Second sequential-extraction fraction of mouse Ba/F3 cells expressing FLT3-ITD in the tyrosine kinase domain, untreated (1 to 257 of 5674)

These mouse Ba/F3 pro-B cells grow on signalling from a FLT3 receptor that carries an internal tandem duplication inside its tyrosine kinase domain, a variant that resists FLT3 inhibitors. After digitonin had removed the cytosol, untreated cells were extracted with a moderate-salt buffer. Earlier work with this workflow found that this second fraction contains mostly soluble nuclear proteins.

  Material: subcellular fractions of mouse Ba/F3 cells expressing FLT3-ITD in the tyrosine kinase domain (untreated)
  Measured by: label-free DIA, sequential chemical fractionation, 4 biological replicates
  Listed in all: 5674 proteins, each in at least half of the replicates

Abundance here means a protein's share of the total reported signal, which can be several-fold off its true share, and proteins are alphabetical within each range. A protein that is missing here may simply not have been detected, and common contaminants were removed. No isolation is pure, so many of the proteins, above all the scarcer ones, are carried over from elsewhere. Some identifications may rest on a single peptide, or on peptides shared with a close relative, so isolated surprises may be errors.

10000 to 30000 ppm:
Elongation factor 1-alpha 1 (Eef1a1): usual location: cytoplasm and nucleus; High mobility group protein B2 (Hmgb2): usual location: nucleus and chromosome; Heterogeneous nuclear ribonucleoprotein A1 (Hnrnpa1): usual location: nucleus and cytoplasm; Heterogeneous nuclear ribonucleoproteins A2/B1 (Hnrnpa2b1): usual location: nucleus and nucleoplasm; Heterogeneous nuclear ribonucleoprotein K (Hnrnpk): usual location: cytoplasm and nucleus; Heat shock cognate 71 kDa protein (Hspa8): usual location: cytoplasm and melanosome; Nucleolin (Ncl): usual location: nucleus and nucleolus; Nucleophosmin (Npm1): usual location: nucleus and nucleolus; Protein RCC2 (Rcc2): usual location: nucleus and nucleolus.

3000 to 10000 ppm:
Fructose-bisphosphate aldolase A (Aldoa): usual location: cytoplasm and myofibril; Acidic leucine-rich nuclear phosphoprotein 32 family member B (Anp32b): usual location: nucleus; DNA repair nuclease/redox regulator APEX1 (Apex1): usual location: nucleus and nucleolus; Protein DEK (Dek): usual location: nucleus; Elongation factor 1-delta (Eef1d): usual location: nucleus; Elongation factor 1-gamma (Eef1g); Eukaryotic translation initiation factor 5A-1 (Eif5a): usual location: cytoplasm and nucleus; RNA-binding protein EWS (Ewsr1): usual location: nucleus and cytoplasm; Far upstream element-binding protein 1 (Fubp1): usual location: nucleus; RNA-binding protein FUS (Fus): usual location: nucleus; High mobility group protein B1 (Hmgb1): usual location: nucleus and cytoplasm; Heterogeneous nuclear ribonucleoprotein A/B (Hnrnpab): usual location: nucleus and cytoplasm; Heterogeneous nuclear ribonucleoprotein D0 (Hnrnpd): usual location: nucleus and cytoplasm; Heat shock protein HSP 90-beta (Hsp90ab1): usual location: cytoplasm and melanosome; Far upstream element-binding protein 2 (Khsrp): usual location: nucleus and cytoplasm; Non-POU domain-containing octamer-binding protein (Nono): usual location: nucleus and nucleolus; Poly(rC)-binding protein 1 (Pcbp1): usual location: nucleus and cytoplasm; Peptidyl-prolyl cis-trans isomerase A (Ppia): usual location: cytoplasm and secreted; Polypyrimidine tract-binding protein 1 (Ptbp1): usual location: nucleus; RNA-binding protein 3 (Rbm3): usual location: nucleus and cytoplasm; Small ribosomal subunit protein uS2 (Rpsa): usual location: cell membrane and cytoplasm; Splicing factor, proline- and glutamine-rich (Sfpq): usual location: nucleus and cytoplasm; U1 small nuclear ribonucleoprotein 70 kDa (Snrnp70): usual location: nucleus and nucleoplasm; Small nuclear ribonucleoprotein Sm D2 (Snrpd2): usual location: cytoplasm and cytosol; Small nuclear ribonucleoprotein Sm D3 (Snrpd3): usual location: cytoplasm and cytosol; Small nuclear ribonucleoprotein G (Snrpg): usual location: cytoplasm and cytosol; Serine/arginine-rich splicing factor 2 (Srsf2): usual location: nucleus and nucleoplasm; Activated RNA polymerase II transcriptional coactivator p15 (Sub1): usual location: nucleus; Transgelin-2 (Tagln2); Splicing factor U2AF 65 kDa subunit (U2af2): usual location: nucleus.

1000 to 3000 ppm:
Actin-related protein 2 (Actr2): usual location: cytoplasm and cytoskeleton; Actin-related protein 3 (Actr3): usual location: cytoplasm and cytoskeleton; Acidic leucine-rich nuclear phosphoprotein 32 family member A (Anp32a): usual location: nucleus and cytoplasm; Annexin A2 (Anxa2): usual location: secreted and extracellular space; Apoptosis inhibitor 5 (Api5): usual location: nucleus and cytoplasm; Coatomer subunit delta (Arcn1): usual location: cytoplasm and Golgi; Actin-related protein 2/3 complex subunit 4 (Arpc4): usual location: cytoplasm and cytoskeleton; Actin-related protein 2/3 complex subunit 5 (Arpc5): usual location: cytoplasm and cytoskeleton; Mitotic checkpoint protein BUB3 (Bub3): usual location: nucleus and chromosome; Calcyclin-binding protein (Cacybp): usual location: nucleus and cytoplasm; Calreticulin (Calr): usual location: endoplasmic reticulum and cytoplasm; Cofilin-1 (Cfl1): usual location: nucleus and cytoplasm; CCHC-type zinc finger nucleic acid binding protein (Cnbp): usual location: nucleus and cytoplasm; Coatomer subunit alpha (Copa): usual location: cytoplasm and Golgi; Coatomer subunit beta (Copb1): usual location: cytoplasm and Golgi; Coatomer subunit epsilon (Cope): usual location: cytoplasm and Golgi; Coatomer subunit zeta-1 (Copz1): usual location: cytoplasm and Golgi; Coronin-1A (Coro1a): usual location: cytoplasm and cytoskeleton; Cleavage and polyadenylation specificity factor subunit 6 (Cpsf6): usual location: nucleus and nucleoplasm; Cleavage and polyadenylation specificity factor subunit 7 (Cpsf7): usual location: nucleus and cytoplasm; Dars; DAZ-associated protein 1 (Dazap1): usual location: cytoplasm and nucleus; ATP-dependent RNA helicase DDX39A (Ddx39a): usual location: nucleus and cytoplasm; Spliceosome RNA helicase Ddx39b (Ddx39b): usual location: nucleus and cytoplasm; ATP-dependent RNA helicase DDX42 (Ddx42): usual location: cytoplasm and nucleus; Probable ATP-dependent RNA helicase DDX46 (Ddx46): usual location: nucleus and cajal body; Probable ATP-dependent RNA helicase DDX5 (Ddx5): usual location: nucleus and nucleolus; DNA (cytosine-5)-methyltransferase 1 (Dnmt1): usual location: nucleus and cytoplasm; Elongation factor 1-beta (Eef1b); Eukaryotic translation initiation factor 2 subunit 1 (Eif2s1): usual location: cytoplasm and stress granule.
Eukaryotic initiation factor 4A-I (Eif4a1): usual location: cytoplasm and perinuclear region; Alpha-enolase (Eno1): usual location: cytoplasm and cell membrane; Flap endonuclease 1 (Fen1): usual location: nucleus and nucleolus; Fermitin family homolog 3 (Fermt3): usual location: cell projection and podosome; Peptidyl-prolyl cis-trans isomerase FKBP3 (Fkbp3): usual location: nucleus; Stalled ribosome sensor GCN1 (Gcn1): usual location: cytoplasm; Host cell factor 1 (Hcfc1): usual location: nucleus and cytoplasm; Hepatoma-derived growth factor (Hdgf): usual location: nucleus and cytoplasm; Hexokinase-1 (Hk1): usual location: mitochondrion and cytoplasm; High mobility group protein B3 (Hmgb3): usual location: nucleus and chromosome; High mobility group nucleosome-binding domain-containing protein 5 (Hmgn5): usual location: nucleus; Heterogeneous nuclear ribonucleoprotein A0 (Hnrnpa0): usual location: nucleus; Heterogeneous nuclear ribonucleoproteins C1/C2 (Hnrnpc): usual location: nucleus; Heterogeneous nuclear ribonucleoprotein F (Hnrnpf): usual location: nucleus and nucleoplasm; Heterogeneous nuclear ribonucleoprotein H (Hnrnph1): usual location: nucleus and nucleoplasm; Heterogeneous nuclear ribonucleoprotein L (Hnrnpl): usual location: nucleus and nucleoplasm; Heterogeneous nuclear ribonucleoprotein M (Hnrnpm): usual location: nucleus; Heterogeneous nuclear ribonucleoprotein U (Hnrnpu): usual location: nucleus and chromosome; Heat shock protein HSP 90-alpha (Hsp90aa1): usual location: nucleus and cytoplasm; Endoplasmin (Hsp90b1): usual location: endoplasmic reticulum and sarcoplasmic reticulum lumen; Endoplasmic reticulum chaperone BiP (Hspa5): usual location: endoplasmic reticulum and melanosome; 10 kDa heat shock protein, mitochondrial (Hspe1): usual location: mitochondrion; KH domain-containing, RNA-binding, signal transduction-associated protein 1 (Khdrbs1): usual location: nucleus and cytoplasm; L-lactate dehydrogenase A chain (Ldha): usual location: cytoplasm; Galectin-1 (Lgals1): usual location: secreted and extracellular space; Lipase maturation factor 1 (Lmf1): usual location: endoplasmic reticulum; Mitogen-activated protein kinase kinase kinase 19 (Map3k19); Malignant T-cell-amplified sequence 1 (Mcts1): usual location: cytoplasm; Macrophage migration inhibitory factor (Mif): usual location: secreted and cytoplasm; Moesin (Msn): usual location: cell membrane and cytoplasm.
Naca; Nucleolar and coiled-body phosphoprotein 1 (Nolc1): usual location: nucleus and nucleolus; Nucleoplasmin-3 (Npm3): usual location: nucleus and nucleolus; Cleavage and polyadenylation specificity factor subunit 5 (Nudt21): usual location: nucleus and cytoplasm; Protein disulfide-isomerase (P4hb): usual location: endoplasmic reticulum and melanosome; Proliferation-associated protein 2G4 (Pa2g4): usual location: cytoplasm and nucleus; Poly [ADP-ribose] polymerase 1 (Parp1): usual location: chromosome and nucleus; Poly(rC)-binding protein 2 (Pcbp2): usual location: nucleus and cytoplasm; Proliferating cell nuclear antigen (Pcna): usual location: nucleus; Protein disulfide-isomerase A3 (Pdia3): usual location: endoplasmic reticulum and melanosome; Profilin-1 (Pfn1): usual location: cytoplasm and cytoskeleton; Phosphoglycerate mutase 1 (Pgam1); Phosphoglycerate kinase 1 (Pgk1): usual location: cytoplasm and cytosol; Pyruvate kinase PKM (Pkm): usual location: cytoplasm and nucleus; Plectin (Plec): usual location: cytoplasm and cytoskeleton; Peptidyl-prolyl cis-trans isomerase B (Ppib): usual location: endoplasmic reticulum and melanosome; Peroxiredoxin-1 (Prdx1): usual location: cytoplasm; Pre-mRNA-processing factor 19 (Prpf19): usual location: nucleus and nucleoplasm; PC4 and SFRS1-interacting protein (Psip1): usual location: nucleus; Paraspeckle component 1 (Pspc1): usual location: nucleus and nucleolus; Prostaglandin E synthase 3 (Ptges3): usual location: cytoplasm; Tyrosine-protein phosphatase non-receptor type 6 (Ptpn6): usual location: cytoplasm and nucleus; Poly(U)-binding-splicing factor PUF60 (Puf60): usual location: nucleus; Small ribosomal subunit protein RACK1 (Rack1): usual location: cell membrane and cytoplasm; Histone-binding protein RBBP4 (Rbbp4): usual location: nucleus and chromosome; RNA-binding protein 39 (Rbm39): usual location: nucleus; Recombining binding protein suppressor of hairless (Rbpj): usual location: nucleus and cytoplasm; Large ribosomal subunit protein uL11 (Rpl12): usual location: cytoplasm; Large ribosomal subunit protein eL13 (Rpl13): usual location: cytoplasm; Large ribosomal subunit protein eL14 (Rpl14): usual location: cytoplasm.
Large ribosomal subunit protein eL18 (Rpl18): usual location: cytoplasm and cytosol; Large ribosomal subunit protein uL14 (Rpl23): usual location: cytoplasm; Large ribosomal subunit protein uL24 (Rpl26): usual location: cytoplasm; Large ribosomal subunit protein eL27 (Rpl27): usual location: cytoplasm and cytosol; Large ribosomal subunit protein uL15 (Rpl27a): usual location: cytoplasm; Large ribosomal subunit protein eL31 (Rpl31): usual location: cytoplasm; Large ribosomal subunit protein uL4 (Rpl4): usual location: cytoplasm; Large ribosomal subunit protein uL18 (Rpl5): usual location: cytoplasm and nucleus; Large ribosomal subunit protein eL6 (Rpl6): usual location: cytoplasm and cytosol; Large ribosomal subunit protein uL30 (Rpl7): usual location: cytoplasm; Large ribosomal subunit protein eL8 (Rpl7a): usual location: cytoplasm; Large ribosomal subunit protein P2 (Rplp2); Small ribosomal subunit protein uS15 (Rps13): usual location: cytoplasm and nucleus; Small ribosomal subunit protein uS11 (Rps14): usual location: cytoplasm and nucleus; Small ribosomal subunit protein uS8 (Rps15a): usual location: cytoplasm and nucleus; Small ribosomal subunit protein eS19 (Rps19): usual location: cytoplasm and nucleus; Small ribosomal subunit protein uS10 (Rps20): usual location: cytoplasm; Small ribosomal subunit protein eS25 (Rps25): usual location: cytoplasm; Small ribosomal subunit protein eS28 (Rps28): usual location: cytoplasm and cytosol; Small ribosomal subunit protein uS3 (Rps3): usual location: cytoplasm and nucleus; Small ribosomal subunit protein eS1 (Rps3a): usual location: cytoplasm and nucleus; Small ribosomal subunit protein eS6 (Rps6): usual location: cytoplasm and nucleus; Small ribosomal subunit protein eS8 (Rps8): usual location: cytoplasm and membrane; Small ribosomal subunit protein uS4 (Rps9): usual location: cytoplasm and nucleus; Protein S100-A9 (S100a9): usual location: secreted and cytoplasm; SAP domain-containing ribonucleoprotein (Sarnp): usual location: nucleus; Sep-07; Sep-09; Protein SET (Set): usual location: cytoplasm and cytosol; Splicing factor 1 (Sf1): usual location: nucleus.
Splicing factor 3B subunit 1 (Sf3b1): usual location: nucleus; Splicing factor 3B subunit 2 (Sf3b2): usual location: nucleus; Splicing factor 3B subunit 3 (Sf3b3): usual location: nucleus; Splicing factor 3B subunit 6 (Sf3b6): usual location: nucleus; Structural maintenance of chromosomes flexible hinge domain-containing protein 1 (Smchd1): usual location: chromosome; Staphylococcal nuclease domain-containing protein 1 (Snd1): usual location: cytoplasm and nucleus; U1 small nuclear ribonucleoprotein A (Snrpa): usual location: nucleus; U2 small nuclear ribonucleoprotein A' (Snrpa1): usual location: nucleus; U1 small nuclear ribonucleoprotein C (Snrpc): usual location: nucleus; Small nuclear ribonucleoprotein E (Snrpe): usual location: cytoplasm and cytosol; Small nuclear ribonucleoprotein F (Snrpf): usual location: cytoplasm and cytosol; NHP2-like protein 1 (Snu13): usual location: nucleus and nucleolus; Serine/arginine repetitive matrix protein 2 (Srrm2): usual location: nucleus; Serine/arginine-rich splicing factor 1 (Srsf1): usual location: cytoplasm and nucleus; Srsf11; Serine/arginine-rich splicing factor 3 (Srsf3): usual location: nucleus and cytoplasm; Serine/arginine-rich splicing factor 7 (Srsf7): usual location: nucleus and cytoplasm; Lupus La protein homolog (Ssb): usual location: nucleus; FACT complex subunit SSRP1 (Ssrp1): usual location: nucleus and chromosome; Stress-induced-phosphoprotein 1 (Stip1): usual location: cytoplasm and nucleus; Heterogeneous nuclear ribonucleoprotein Q (Syncrip): usual location: nucleus and nucleoplasm; TAR DNA-binding protein 43 (Tardbp): usual location: nucleus and cytoplasm; Transcription elongation factor A protein 1 (Tcea1): usual location: nucleus; Tmpo; DNA topoisomerase 2-alpha (Top2a): usual location: cytoplasm and nucleus; Triosephosphate isomerase (Tpi1): usual location: cytoplasm; Translationally-controlled tumor protein (Tpt1): usual location: cytoplasm; Transcription intermediary factor 1-beta (Trim28): usual location: nucleus; Tubulin beta-5 chain (Tubb5): usual location: cytoplasm and cytoskeleton; Splicing factor U2AF 35 kDa subunit (U2af1): usual location: nucleus.
SUMO-conjugating enzyme UBC9 (Ube2i): usual location: nucleus and cytoplasm; Nucleolar transcription factor 1 (Ubtf): usual location: nucleus and nucleolus; Synaptic vesicle membrane protein VAT-1 homolog (Vat1): usual location: cytoplasm and mitochondrion; Transitional endoplasmic reticulum ATPase (Vcp): usual location: cytoplasm and cytosol; Y-box-binding protein 1 (Ybx1): usual location: cytoplasm and nucleus; 14-3-3 protein epsilon (Ywhae): usual location: nucleus and cytoplasm; 14-3-3 protein zeta/delta (Ywhaz): usual location: cytoplasm and melanosome; Zinc finger protein 706 (Znf706): usual location: cytoplasm and nucleus.

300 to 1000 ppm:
ATP-binding cassette sub-family F member 1 (Abcf1): usual location: cytoplasm and nucleus; THO complex subunit 4 (Alyref): usual location: nucleus and cytoplasm; Cullin-associated NEDD8-dissociated protein 1 (Cand1): usual location: cytoplasm and nucleus; F-actin-capping protein subunit alpha-1 (Capza1): usual location: cytoplasm and cytoskeleton; Chromobox protein homolog 3 (Cbx3): usual location: nucleus; T-complex protein 1 subunit theta (Cct8): usual location: cytoplasm and cytoskeleton; Cyclin-dependent kinase 1 (Cdk1): usual location: nucleus and cytoplasm; Chromodomain-helicase-DNA-binding protein 4 (Chd4): usual location: nucleus and cytoplasm; Cytoskeleton-associated protein 5 (Ckap5): usual location: cytoplasm and cytoskeleton; Coatomer subunit beta' (Copb2): usual location: cytoplasm and cytosol; Cleavage stimulation factor subunit 2 (Cstf2): usual location: nucleus; Probable ATP-dependent RNA helicase DDX17 (Ddx17): usual location: nucleus and nucleolus; Dr1-associated corepressor (Drap1): usual location: nucleus; Elongation factor 2 (Eef2): usual location: cytoplasm and nucleus; Eukaryotic translation initiation factor 2 subunit 2 (Eif2s2): usual location: cytoplasm and cytosol; Eukaryotic translation initiation factor 2 subunit 3, X-linked (Eif2s3x): usual location: cytoplasm and cytosol; Eukaryotic translation initiation factor 4B (Eif4b); Eukaryotic translation initiation factor 4H (Eif4h): usual location: cytoplasm and perinuclear region; Ezrin (Ezr): usual location: apical cell membrane and cell projection; RNA 2'-O-methyltransferase FBLL1 (Fbll1): usual location: nucleus and nucleolus; Vigilin (Hdlbp): usual location: cytoplasm and nucleus; Mesencephalic astrocyte-derived neurotrophic factor (Manf): usual location: secreted and endoplasmic reticulum; Metastasis-associated protein MTA2 (Mta2): usual location: nucleus; C-1-tetrahydrofolate synthase, cytoplasmic (Mthfd1): usual location: cytoplasm; Protein disulfide-isomerase A6 (Pdia6): usual location: endoplasmic reticulum and cell membrane; Sister chromatid cohesion protein PDS5 homolog A (Pds5a): usual location: nucleus; Peroxiredoxin-4 (Prdx4): usual location: cytoplasm and endoplasmic reticulum; Radixin (Rdx): usual location: cell membrane and cytoplasm; Large ribosomal subunit protein uL1 (Rpl10a): usual location: cytoplasm; Large ribosomal subunit protein uL22 (Rpl17): usual location: cytoplasm.
Large ribosomal subunit protein eL19 (Rpl19): usual location: cytoplasm; Large ribosomal subunit protein eL21 (Rpl21): usual location: cytoplasm and cytosol; Large ribosomal subunit protein eL22 (Rpl22): usual location: cytoplasm; Large ribosomal subunit protein eL30 (Rpl30): usual location: cytoplasm; Large ribosomal subunit protein eL38 (Rpl38): usual location: cytoplasm; Large ribosomal subunit protein uL2 (Rpl8): usual location: cytoplasm; Large ribosomal subunit protein uL10 (Rplp0): usual location: nucleus and cytoplasm; Small ribosomal subunit protein uS17 (Rps11): usual location: cytoplasm and nucleus; Small ribosomal subunit protein uS9 (Rps16): usual location: cytoplasm and nucleus; RNA-splicing ligase RtcB homolog (Rtcb): usual location: nucleus and cytoplasm; RuvB-like 1 (Ruvbl1): usual location: nucleus and nucleoplasm; Sep-06; Sep-11; Splicing factor 3A subunit 1 (Sf3a1): usual location: nucleus; Splicing factor 3A subunit 3 (Sf3a3): usual location: nucleus; Structural maintenance of chromosomes protein 2 (Smc2): usual location: nucleus and cytoplasm; Structural maintenance of chromosomes protein 3 (Smc3): usual location: nucleus and chromosome; U2 small nuclear ribonucleoprotein B'' (Snrpb2): usual location: nucleus; Small nuclear ribonucleoprotein Sm D1 (Snrpd1): usual location: cytoplasm and cytosol; Signal recognition particle 14 kDa protein (Srp14): usual location: cytoplasm; Serrate RNA effector molecule homolog (Srrt): usual location: nucleus and nucleoplasm; Hsc70-interacting protein (St13): usual location: cytoplasm; Transcription elongation regulator 1 (Tcerg1): usual location: nucleus; Treacle protein (Tcof1): usual location: nucleus and nucleolus; Translation machinery-associated protein 7 (Tma7); Transformer-2 protein homolog beta (Tra2b): usual location: nucleus; Thioredoxin (Txn): usual location: nucleus and cytoplasm; Ubiquitin-fold modifier 1 (Ufm1): usual location: nucleus and cytoplasm; Serine/threonine-protein kinase VRK1 (Vrk1): usual location: nucleus and cytoplasm; 14-3-3 protein gamma (Ywhag): usual location: cytoplasm and cytosol.

Nucleophosmin, HMGB2, nucleolin and a broad set of hnRNPs and splicing factors (Sfpq, Nono, Srsf2, U2af2, Snrpd2, Snrnp70) dominate, reflecting nucleoplasmic and RNA-processing proteins. Elongation factor 1-alpha tops the list and some glycolytic enzymes remain, so this crude fraction still contains some cytoplasmic protein.